## RragB (Ras-related GTP-binding protein B), Rattus norvegicus [Q63487]

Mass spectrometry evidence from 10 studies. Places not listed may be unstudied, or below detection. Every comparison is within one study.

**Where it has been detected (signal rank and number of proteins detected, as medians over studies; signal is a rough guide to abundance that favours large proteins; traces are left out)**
- PC12 cells; #1100 of 1900 (1 study)
- INS-1E cells; #3500 of 10000 (1 study)
- bone marrow mesenchymal stromal cells; #3100 of 7300 (1 study)
- hippocampus; #3200 of 6800 (4 studies, 2400 to 6000)
- lateral septum; #2600 of 3800 (1 study)
- left ventricle; #3200 of 5400 (1 study)
- right atrium; #3400 of 5700 (1 study)
- left atrium; #3400 of 5600 (1 study)
- neurointermediate lobe of pituitary; #4500 of 6800 (1 study)

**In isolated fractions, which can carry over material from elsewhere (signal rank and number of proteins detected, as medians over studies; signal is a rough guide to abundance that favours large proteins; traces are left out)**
- INS-1E cells, cytoplasm; #1900 of 6800 (1 study)

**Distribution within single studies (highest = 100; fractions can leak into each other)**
- fractions of INS-1E cells: cytoplasm 100, whole 41, nucleus 27, membranes 11

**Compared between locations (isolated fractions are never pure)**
- cytoplasm vs total lysate — Rattus norvegicus INS-1E cells — 1.7× higher (n=3)
- membrane fraction vs total lysate — Rattus norvegicus INS-1E cells — 4.4× lower (n=3)
- nucleus vs total lysate — Rattus norvegicus INS-1E cells — 1.6× lower (n=3)